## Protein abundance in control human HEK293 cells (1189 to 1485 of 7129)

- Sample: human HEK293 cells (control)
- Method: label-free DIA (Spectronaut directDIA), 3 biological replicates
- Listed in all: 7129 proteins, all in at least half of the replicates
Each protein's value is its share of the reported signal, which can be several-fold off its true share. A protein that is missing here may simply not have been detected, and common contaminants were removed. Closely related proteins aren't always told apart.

- UFL1 (E3 UFM1-protein ligase 1) [O94874] — 0.013%
- ZNF638 (Zinc finger protein 638) [Q14966] — 0.013%
- AAAS (Aladin) [Q9NRG9] — 0.013%
- RAD21 (Double-strand-break repair protein rad21 homolog) [O60216] — 0.013%
- ATXN2L (Ataxin-2-like protein) [Q8WWM7] — 0.013%
- PNO1 (RNA-binding protein PNO1) [Q9NRX1] — 0.013%
- SEPTIN9 (Septin-9) [Q9UHD8] — 0.013%
- GARS1 (Glycine--tRNA ligase) [P41250] — 0.013%
- PSMD7 (26S proteasome non-ATPase regulatory subunit 7) [P51665] — 0.013%
- RGPD8 (RANBP2-like and GRIP domain-containing protein 8) [O14715] — 0.013%
- NUDT21 (Cleavage and polyadenylation specificity factor subunit 5) [O43809] — 0.013%
- PGLS (6-phosphogluconolactonase) [O95336] — 0.013%
- POLR1A (DNA-directed RNA polymerase I subunit RPA1) [O95602] — 0.013%
- PRPF4 (U4/U6 small nuclear ribonucleoprotein Prp4) [O43172] — 0.013%
- CRYZ (Quinone oxidoreductase) [Q08257] — 0.013%
- HIBCH (3-hydroxyisobutyryl-CoA hydrolase, mitochondrial) [Q6NVY1] — 0.013%
- HMGA2 (High mobility group protein HMGI-C) [P52926] — 0.013%
- EXOSC8 (Exosome complex component RRP43) [Q96B26] — 0.013%
- SIGMAR1 (Sigma non-opioid intracellular receptor 1) [Q99720] — 0.013%
- NCBP1 (Nuclear cap-binding protein subunit 1) [Q09161] — 0.013%
- IGF2BP2 (Insulin-like growth factor 2 mRNA-binding protein 2) [Q9Y6M1] — 0.013%
- AARS1 (Alanine--tRNA ligase, cytoplasmic) [P49588] — 0.013%
- MRPS16 (Small ribosomal subunit protein bS16m) [Q9Y3D3] — 0.013%
- TOMM34 (Mitochondrial import receptor subunit TOM34) [Q15785] — 0.013%
- TSN (Translin) [Q15631] — 0.013%
- SLTM (SAFB-like transcription modulator) [Q9NWH9] — 0.013%
- SCAF4 (SR-related and CTD-associated factor 4) [O95104] — 0.013%
- CUTA (Protein CutA) [O60888] — 0.013%
- CHD3 (Chromodomain-helicase-DNA-binding protein 3) [Q12873] — 0.013%
- CD276 (CD276 antigen) [Q5ZPR3] — 0.013%
- RBM15 (RNA-binding protein 15) [Q96T37] — 0.013%
- PALS2 (Protein PALS2) [Q9NZW5] — 0.013%
- ATP6V1A (V-type proton ATPase catalytic subunit A) [P38606] — 0.012%
- CUX1 (Homeobox protein cut-like 1) [P39880] — 0.012%
- PRPS1 (Ribose-phosphate pyrophosphokinase 1) [P60891] — 0.012%
- UQCRQ (Cytochrome b-c1 complex subunit 8) [O14949] — 0.012%
- PRRC2C (Protein PRRC2C) [Q9Y520] — 0.012%
- EIF1B (Eukaryotic translation initiation factor 1b) [O60739] — 0.012%
- MRPS9 (Small ribosomal subunit protein uS9m) [P82933] — 0.012%
- TLN1 (Talin-1) [Q9Y490] — 0.012%
- RPA3 (Replication protein A 14 kDa subunit) [P35244] — 0.012%
- DDAH1 (N(G),N(G)-dimethylarginine dimethylaminohydrolase 1) [O94760] — 0.012%
- MANF (Mesencephalic astrocyte-derived neurotrophic factor) [P55145] — 0.012%
- TIMELESS (Protein timeless homolog) [Q9UNS1] — 0.012%
- TST (Thiosulfate sulfurtransferase) [Q16762] — 0.012%
- SEPTIN7 (Septin-7) [Q16181] — 0.012%
- CBR3 (Carbonyl reductase [NADPH] 3) [O75828] — 0.012%
- PRXL2A (Peroxiredoxin-like 2A) [Q9BRX8] — 0.012%
- GSR (Glutathione reductase, mitochondrial) [P00390] — 0.012%
- GNAI3 (Guanine nucleotide-binding protein G(i) subunit alpha-3) [P08754] — 0.012%
- CYP51A1 (Lanosterol 14-alpha demethylase) [Q16850] — 0.012%
- CTSB (Cathepsin B) [P07858] — 0.012%
- RBM22 (Pre-mRNA-splicing factor RBM22) [Q9NW64] — 0.012%
- SUCLA2 (Succinate--CoA ligase [ADP-forming] subunit beta, mitochondrial) [Q9P2R7] — 0.012%
- PBRM1 (Protein polybromo-1) [Q86U86] — 0.012%
- MRPL11 (Large ribosomal subunit protein uL11m) [Q9Y3B7] — 0.012%
- FDFT1 (Squalene synthase) [P37268] — 0.012%
- HMOX2 (Heme oxygenase 2) [P30519] — 0.012%
- DNAJB11 (DnaJ homolog subfamily B member 11) [Q9UBS4] — 0.012%
- CSDE1 (Cold shock domain-containing protein E1) [O75534] — 0.012%
- NIFK (MKI67 FHA domain-interacting nucleolar phosphoprotein) [Q9BYG3] — 0.012%
- MPST (3-mercaptopyruvate sulfurtransferase) [P25325] — 0.012%
- NECTIN2 (Nectin-2) [Q92692] — 0.012%
- TTLL12 (Tubulin--tyrosine ligase-like protein 12) [Q14166] — 0.012%
- PSMA6 (Proteasome subunit alpha type-6) [P60900] — 0.012%
- HDAC2 (Histone deacetylase 2) [Q92769] — 0.012%
- SUPV3L1 (ATP-dependent RNA helicase SUPV3L1, mitochondrial) [Q8IYB8] — 0.012%
- TIAL1 (Nucleolysin TIAR) [Q01085] — 0.012%
- MRPS7 (Small ribosomal subunit protein uS7m) [Q9Y2R9] — 0.012%
- KPNA3 (Importin subunit alpha-4) [O00505] — 0.012%
- UCHL5 (Ubiquitin carboxyl-terminal hydrolase isozyme L5) [Q9Y5K5] — 0.012%
- PPT1 (Palmitoyl-protein thioesterase 1) [P50897] — 0.012%
- BLVRA (Biliverdin reductase A) [P53004] — 0.012%
- WDR12 (Ribosome biogenesis protein WDR12) [Q9GZL7] — 0.012%
- SNRPB (Small nuclear ribonucleoprotein-associated proteins B and B') [P14678] — 0.012%
- RPL39/RPL39P5 (Large ribosomal subunit protein eL39) [P62891] — 0.012%
- ERMP1 (Endoplasmic reticulum metallopeptidase 1) [Q7Z2K6] — 0.012%
- ARPC4 (Actin-related protein 2/3 complex subunit 4) [P59998] — 0.012%
- PIN1 (Peptidyl-prolyl cis-trans isomerase NIMA-interacting 1) [Q13526] — 0.012%
- ALDH3A2 (Aldehyde dehydrogenase family 3 member A2) [P51648] — 0.012%
- PTGFRN (Prostaglandin F2 receptor negative regulator) [Q9P2B2] — 0.012%
- COQ8A (Atypical kinase COQ8A, mitochondrial) [Q8NI60] — 0.012%
- LAP3 (Cytosol aminopeptidase) [P28838] — 0.012%
- CISD1 (CDGSH iron-sulfur domain-containing protein 1) [Q9NZ45] — 0.012%
- MCM4 (DNA replication licensing factor MCM4) [P33991] — 0.012%
- FAF2 (FAS-associated factor 2) [Q96CS3] — 0.012%
- TARS2 (Threonine--tRNA ligase, mitochondrial) [Q9BW92] — 0.012%
- COPS3 (COP9 signalosome complex subunit 3) [Q9UNS2] — 0.012%
- NDUFB2 (NADH dehydrogenase [ubiquinone] 1 beta subcomplex subunit 2, mitochondrial) [O95178] — 0.012%
- MRPL24 (Large ribosomal subunit protein uL24m) [Q96A35] — 0.012%
- SPCS2 (Signal peptidase complex subunit 2) [Q15005] — 0.012%
- MRPL41 (Large ribosomal subunit protein mL41) [Q8IXM3] — 0.012%
- CHLSN (Protein cholesin) [Q9BRJ6] — 0.012%
- SMARCB1 (SWI/SNF-related matrix-associated actin-dependent regulator of chromatin subfamily B member 1) [Q12824] — 0.012%
- SMARCA4 (SWI/SNF-related matrix-associated actin-dependent regulator of chromatin subfamily A member 4) [P51532] — 0.012%
- LSM14A (Protein LSM14 homolog A) [Q8ND56] — 0.012%
- SRP54 (Signal recognition particle subunit SRP54) [P61011] — 0.012%
- NUP160 (Nuclear pore complex protein Nup160) [Q12769] — 0.012%
- PLOD2 (Procollagen-lysine,2-oxoglutarate 5-dioxygenase 2) [O00469] — 0.012%
- CRTAP (Cartilage-associated protein) [O75718] — 0.012%
- EIF1AY/EIF1AX (Eukaryotic translation initiation factor 1A, Y-chromosomal) [O14602] — 0.012%
- ATP6V0D1 (V-type proton ATPase subunit d 1) [P61421] — 0.012%
- PSMD14 (26S proteasome non-ATPase regulatory subunit 14) [O00487] — 0.012%
- ENAH (Protein enabled homolog) [Q8N8S7] — 0.012%
- G6PD (Glucose-6-phosphate 1-dehydrogenase) [P11413] — 0.012%
- SCARB2 (Lysosome membrane protein 2) [Q14108] — 0.012%
- RFC4 (Replication factor C subunit 4) [P35249] — 0.012%
- UBE2D2 (Ubiquitin-conjugating enzyme E2 D2) [P62837] — 0.012%
- IDH3G (Isocitrate dehydrogenase [NAD] subunit gamma, mitochondrial) [P51553] — 0.012%
- PSPC1 (Paraspeckle component 1) [Q8WXF1] — 0.012%
- ZNF593 (Zinc finger protein 593) [O00488] — 0.012%
- NPTN (Neuroplastin) [Q9Y639] — 0.012%
- PSMD2 (26S proteasome non-ATPase regulatory subunit 2) [Q13200] — 0.012%
- PAK2 (Serine/threonine-protein kinase PAK 2) [Q13177] — 0.012%
- SEC61A2 (Protein transport protein Sec61 subunit alpha isoform 2) [Q9H9S3] — 0.012%
- SRP68 (Signal recognition particle subunit SRP68) [Q9UHB9] — 0.012%
- ACOT9 (Acyl-coenzyme A thioesterase 9, mitochondrial) [Q9Y305] — 0.012%
- IDH3B (Isocitrate dehydrogenase [NAD] subunit beta, mitochondrial) [O43837] — 0.012%
- SELENOI (Ethanolaminephosphotransferase 1) [Q9C0D9] — 0.012%
- LSR (Lipolysis-stimulated lipoprotein receptor) [Q86X29] — 0.012%
- PSMB4 (Proteasome subunit beta type-4) [P28070] — 0.012%
- NUP133 (Nuclear pore complex protein Nup133) [Q8WUM0] — 0.012%
- GHITM (Growth hormone-inducible transmembrane protein) [Q9H3K2] — 0.012%
- RAC2 (Ras-related C3 botulinum toxin substrate 2) [P15153] — 0.012%
- CTNND1 (Catenin delta-1) [O60716] — 0.012%
- USP9X (Ubiquitin carboxyl-terminal hydrolase 9X) [Q93008] — 0.012%
- SH3GL2 (Endophilin-A1) [Q99962] — 0.012%
- FARSB (Phenylalanine--tRNA ligase beta subunit) [Q9NSD9] — 0.012%
- PSMD8 (26S proteasome non-ATPase regulatory subunit 8) [P48556] — 0.012%
- EXOSC6 (Exosome complex component MTR3) [Q5RKV6] — 0.011%
- TFG (Protein TFG) [Q92734] — 0.011%
- ASAH1 (Acid ceramidase) [Q13510] — 0.011%
- AIMP2 (Aminoacyl tRNA synthase complex-interacting multifunctional protein 2) [Q13155] — 0.011%
- CCDC47 (PAT complex subunit CCDC47) [Q96A33] — 0.011%
- TCF20 (Transcription factor 20) [Q9UGU0] — 0.011%
- IDE (Insulin-degrading enzyme) [P14735] — 0.011%
- NOP58 (Nucleolar protein 58) [Q9Y2X3] — 0.011%
- PSMF1 (Proteasome inhibitor PI31 subunit) [Q92530] — 0.011%
- KRI1 (Protein KRI1 homolog) [Q8N9T8] — 0.011%
- PFDN6 (Prefoldin subunit 6) [O15212] — 0.011%
- YLPM1 (YLP motif-containing protein 1) [P49750] — 0.011%
- SF1 (Splicing factor 1) [Q15637] — 0.011%
- HSPA4L (Heat shock 70 kDa protein 4L) [O95757] — 0.011%
- MRPL40 (Large ribosomal subunit protein mL40) [Q9NQ50] — 0.011%
- NOP53 (Ribosome biogenesis protein NOP53) [Q9NZM5] — 0.011%
- SFXN3 (Sideroflexin-3) [Q9BWM7] — 0.011%
- MTA1 (Metastasis-associated protein MTA1) [Q13330] — 0.011%
- MTX2 (Metaxin-2) [O75431] — 0.011%
- NMT1 (Glycylpeptide N-tetradecanoyltransferase 1) [P30419] — 0.011%
- SKIC8 (Superkiller complex protein 8) [Q9GZS3] — 0.011%
- ABRACL (Costars family protein ABRACL) [Q9P1F3] — 0.011%
- MRPL23 (Large ribosomal subunit protein uL23m) [Q16540] — 0.011%
- NOP16 (Nucleolar protein 16) [Q9Y3C1] — 0.011%
- CNN3 (Calponin-3) [Q15417] — 0.011%
- CAT (Catalase) [P04040] — 0.011%
- SPAG9 (C-Jun-amino-terminal kinase-interacting protein 4) [O60271] — 0.011%
- AKR1A1 (Aldo-keto reductase family 1 member A1) [P14550] — 0.011%
- NUP62 (Nuclear pore glycoprotein p62) [P37198] — 0.011%
- IVD (Isovaleryl-CoA dehydrogenase, mitochondrial) [P26440] — 0.011%
- PSMD6 (26S proteasome non-ATPase regulatory subunit 6) [Q15008] — 0.011%
- BAX (Apoptosis regulator BAX) [Q07812] — 0.011%
- AIP (AH receptor-interacting protein) [O00170] — 0.011%
- CCDC22 (Coiled-coil domain-containing protein 22) [O60826] — 0.011%
- SRPK1 (SRSF protein kinase 1) [Q96SB4] — 0.011%
- EMC7 (Endoplasmic reticulum membrane protein complex subunit 7) [Q9NPA0] — 0.011%
- SEC63 (Translocation protein SEC63 homolog) [Q9UGP8] — 0.011%
- PKP2 (Plakophilin-2) [Q99959] — 0.011%
- CLPX (ATP-dependent clpX-like chaperone, mitochondrial) [O76031] — 0.011%
- RHOT1 (Mitochondrial Rho GTPase 1) [Q8IXI2] — 0.011%
- NDUFB4 (NADH dehydrogenase [ubiquinone] 1 beta subcomplex subunit 4) [O95168] — 0.011%
- NDUFV2 (NADH dehydrogenase [ubiquinone] flavoprotein 2, mitochondrial) [P19404] — 0.011%
- MCM2 (DNA replication licensing factor MCM2) [P49736] — 0.011%
- ATP6AP2 (Renin receptor) [O75787] — 0.011%
- GLRX5 (Glutaredoxin-related protein 5, mitochondrial) [Q86SX6] — 0.011%
- PTK7 (Inactive tyrosine-protein kinase 7) [Q13308] — 0.011%
- SUCLG2 (Succinate--CoA ligase [GDP-forming] subunit beta, mitochondrial) [Q96I99] — 0.011%
- PRP4K (Serine/threonine-protein kinase PRP4 homolog) [Q13523] — 0.011%
- POLR1B (DNA-directed RNA polymerase I subunit RPA2) [Q9H9Y6] — 0.011%
- SENP3 (Sentrin-specific protease 3) [Q9H4L4] — 0.011%
- CCAR1 (Cell division cycle and apoptosis regulator protein 1) [Q8IX12] — 0.011%
- LSM2 (U6 snRNA-associated Sm-like protein LSm2) [Q9Y333] — 0.011%
- LYAR (Cell growth-regulating nucleolar protein) [Q9NX58] — 0.011%
- BYSL (Bystin) [Q13895] — 0.011%
- GLYR1 (Cytokine-like nuclear factor N-PAC) [Q49A26] — 0.011%
- NUP54 (Nucleoporin p54) [Q7Z3B4] — 0.011%
- NCLN (BOS complex subunit NCLN) [Q969V3] — 0.011%
- NUP214 (Nuclear pore complex protein Nup214) [P35658] — 0.011%
- EIF4G2 (Eukaryotic translation initiation factor 4 gamma 2) [P78344] — 0.011%
- RPA1 (Replication protein A 70 kDa DNA-binding subunit) [P27694] — 0.011%
- PRPF3 (U4/U6 small nuclear ribonucleoprotein Prp3) [O43395] — 0.011%
- MRPL37 (Large ribosomal subunit protein mL37) [Q9BZE1] — 0.011%
- GALK1 (Galactokinase) [P51570] — 0.011%
- ATP5PB (ATP synthase peripheral stalk subunit b, mitochondrial) [P24539] — 0.011%
- PAIP1 (Polyadenylate-binding protein-interacting protein 1) [Q9H074] — 0.011%
- SCO2 (Protein SCO2 homolog, mitochondrial) [O43819] — 0.011%
- MRPL1 (Large ribosomal subunit protein uL1m) [Q9BYD6] — 0.011%
- MRPL39 (Large ribosomal subunit protein mL39) [Q9NYK5] — 0.011%
- LPCAT1 (Lysophosphatidylcholine acyltransferase 1) [Q8NF37] — 0.011%
- PEX14 (Peroxisomal membrane protein PEX14) [O75381] — 0.011%
- MRPS2 (Small ribosomal subunit protein uS2m) [Q9Y399] — 0.011%
- VMA21 (Vacuolar ATPase assembly integral membrane protein VMA21) [Q3ZAQ7] — 0.011%
- SH3GL1 (Endophilin-A2) [Q99961] — 0.011%
- VRK1 (Serine/threonine-protein kinase VRK1) [Q99986] — 0.011%
- IPO4 (Importin-4) [Q8TEX9] — 0.011%
- CKAP5 (Cytoskeleton-associated protein 5) [Q14008] — 0.011%
- LSM5 (U6 snRNA-associated Sm-like protein LSm5) [Q9Y4Y9] — 0.011%
- APP (Amyloid-beta precursor protein) [P05067] — 0.011%
- F11R (Junctional adhesion molecule A) [Q9Y624] — 0.011%
- FKBP11 (Peptidyl-prolyl cis-trans isomerase FKBP11) [Q9NYL4] — 0.011%
- SMC4 (Structural maintenance of chromosomes protein 4) [Q9NTJ3] — 0.011%
- SART1 (U4/U6.U5 tri-snRNP-associated protein 1) [O43290] — 0.011%
- ELAC2 (Zinc phosphodiesterase ELAC protein 2) [Q9BQ52] — 0.011%
- SEC31A (Protein transport protein Sec31A) [O94979] — 0.011%
- NANS (N-acetylneuraminate-9-phosphate synthase) [Q9NR45] — 0.011%
- NOL10 (Nucleolar protein 10) [Q9BSC4] — 0.01%
- GSPT1 (Eukaryotic peptide chain release factor GTP-binding subunit ERF3A) [P15170] — 0.01%
- LSM4 (U6 snRNA-associated Sm-like protein LSm4) [Q9Y4Z0] — 0.01%
- TMED4 (Transmembrane emp24 domain-containing protein 4) [Q7Z7H5] — 0.01%
- NCBP2 (Nuclear cap-binding protein subunit 2) [P52298] — 0.01%
- PYCR2 (Pyrroline-5-carboxylate reductase 2) [Q96C36] — 0.01%
- CLPTM1L (Lipid scramblase CLPTM1L) [Q96KA5] — 0.01%
- DDX46 (Probable ATP-dependent RNA helicase DDX46) [Q7L014] — 0.01%
- GATAD2B (Transcriptional repressor p66-beta) [Q8WXI9] — 0.01%
- GSPT2 (Eukaryotic peptide chain release factor GTP-binding subunit ERF3B) [Q8IYD1] — 0.01%
- DDX41 (Probable ATP-dependent RNA helicase DDX41) [Q9UJV9] — 0.01%
- PDHX (Pyruvate dehydrogenase protein X component, mitochondrial) [O00330] — 0.01%
- HUWE1 (E3 ubiquitin-protein ligase HUWE1) [Q7Z6Z7] — 0.01%
- THOC3 (THO complex subunit 3) [Q96J01] — 0.01%
- NXF1 (Nuclear RNA export factor 1) [Q9UBU9] — 0.01%
- WDR33 (pre-mRNA 3' end processing protein WDR33) [Q9C0J8] — 0.01%
- GNS (N-acetylglucosamine-6-sulfatase) [P15586] — 0.01%
- RALGAPB (Ral GTPase-activating protein subunit beta) [Q86X10] — 0.01%
- RACGAP1 (Rac GTPase-activating protein 1) [Q9H0H5] — 0.01%
- DERL1 (Derlin-1) [Q9BUN8] — 0.01%
- CPSF2 (Cleavage and polyadenylation specificity factor subunit 2) [Q9P2I0] — 0.01%
- LEMD2 (LEM domain-containing protein 2) [Q8NC56] — 0.01%
- ARPC5L (Actin-related protein 2/3 complex subunit 5-like protein) [Q9BPX5] — 0.01%
- NDUFC2 (NADH dehydrogenase [ubiquinone] 1 subunit C2) [O95298] — 0.01%
- ESF1 (ESF1 homolog) [Q9H501] — 0.01%
- DR1 (Protein Dr1) [Q01658] — 0.01%
- PRPF31 (U4/U6 small nuclear ribonucleoprotein Prp31) [Q8WWY3] — 0.01%
- NUCB2 (Nucleobindin-2) [P80303] — 0.01%
- SEC61A1 (Protein transport protein Sec61 subunit alpha isoform 1) [P61619] — 0.01%
- ISOC1 (Isochorismatase domain-containing protein 1) [Q96CN7] — 0.01%
- RAP2C (Ras-related protein Rap-2c) [Q9Y3L5] — 0.01%
- PRR3 (Proline-rich protein 3) [P79522] — 0.01%
- MTPN (Myotrophin) [P58546] — 0.01%
- RPL7L1 (Ribosomal protein uL30-like) [Q6DKI1] — 0.01%
- CISD2 (CDGSH iron-sulfur domain-containing protein 2) [Q8N5K1] — 0.01%
- KCTD12 (BTB/POZ domain-containing protein KCTD12) [Q96CX2] — 0.01%
- MMAB (Corrinoid adenosyltransferase MMAB) [Q96EY8] — 0.01%
- LEMD3 (Inner nuclear membrane protein Man1) [Q9Y2U8] — 0.01%
- UTP15 (U3 small nucleolar RNA-associated protein 15 homolog) [Q8TED0] — 0.01%
- SCFD1 (Sec1 family domain-containing protein 1) [Q8WVM8] — 0.01%
- HTRA2 (Serine protease HTRA2, mitochondrial) [O43464] — 0.01%
- SGTA (Small glutamine-rich tetratricopeptide repeat-containing protein alpha) [O43765] — 0.01%
- PM20D2 (Xaa-Arg dipeptidase) [Q8IYS1] — 0.01%
- CD2AP (CD2-associated protein) [Q9Y5K6] — 0.01%
- MYO1B (Unconventional myosin-Ib) [O43795] — 0.01%
- CDK11B (Cyclin-dependent kinase 11B) [P21127] — 0.01%
- LIG3 (DNA ligase 3) [P49916] — 0.01%
- SET (Protein SET) [Q01105] — 0.01%
- SYNGR2 (Synaptogyrin-2) [O43760] — 0.01%
- GALNT2 (Polypeptide N-acetylgalactosaminyltransferase 2) [Q10471] — 0.01%
- ACOT13 (Acyl-coenzyme A thioesterase 13) [Q9NPJ3] — 0.01%
- IDI1 (Isopentenyl-diphosphate Delta-isomerase 1) [Q13907] — 0.01%
- YME1L1 (ATP-dependent zinc metalloprotease YME1L1) [Q96TA2] — 0.01%
- NUDT19 (Acyl-coenzyme A diphosphatase NUDT19) [A8MXV4] — 0.01%
- ARL3 (ADP-ribosylation factor-like protein 3) [P36405] — 0.01%
- SEPTIN2 (Septin-2) [Q15019] — 0.01%
- CUL4B (Cullin-4B) [Q13620] — 0.01%
- AP2M1 (AP-2 complex subunit mu) [Q96CW1] — 0.01%
- SCML2 (Sex comb on midleg-like protein 2) [Q9UQR0] — 0.01%
- OCLN (Occludin) [Q16625] — 0.01%
- TM9SF4 (Transmembrane 9 superfamily member 4) [Q92544] — 0.01%
- PHF5A (PHD finger-like domain-containing protein 5A) [Q7RTV0] — 0.01%
- PAF1 (RNA polymerase II-associated factor 1 homolog) [Q8N7H5] — 0.01%
- POLR2F (DNA-directed RNA polymerases I, II, and III subunit RPABC2) [P61218] — 0.01%
- SARS1 (Serine--tRNA ligase, cytoplasmic) [P49591] — 0.01%
- PODXL (Podocalyxin) [O00592] — 0.01%
- RNASET2 (Ribonuclease T2) [O00584] — 0.01%
- UBE2V2 (Ubiquitin-conjugating enzyme E2 variant 2) [Q15819] — 0.01%
- ARCN1 (Coatomer subunit delta) [P48444] — 0.01%
- HMGCS1 (Hydroxymethylglutaryl-CoA synthase, cytoplasmic) [Q01581] — 0.01%
- POR (NADPH--cytochrome P450 reductase) [P16435] — 0.01%
- CERS2 (Ceramide synthase 2) [Q96G23] — 0.01%
- STAU1 (Double-stranded RNA-binding protein Staufen homolog 1) [O95793] — 0.01%
- PRAF2 (PRA1 family protein 2) [O60831] — 0.01%
- CIAPIN1 (Anamorsin) [Q6FI81] — 0.01%
- MRPL38 (Large ribosomal subunit protein mL38) [Q96DV4] — 0.01%
- MRPS15 (Small ribosomal subunit protein uS15m) [P82914] — 0.01%
- WARS1 (Tryptophan--tRNA ligase, cytoplasmic) [P23381] — 0.01%
- NVL (Nuclear valosin-containing protein-like) [O15381] — 0.01%
- ARMT1 (Damage-control phosphatase ARMT1) [Q9H993] — 0.01%
- NDUFB1 (NADH dehydrogenase [ubiquinone] 1 beta subcomplex subunit 1) [O75438] — 0.01%
- PWP1 (Periodic tryptophan protein 1 homolog) [Q13610] — 0.01%
- SUCLG1 (Succinate--CoA ligase [ADP/GDP-forming] subunit alpha, mitochondrial) [P53597] — 0.01%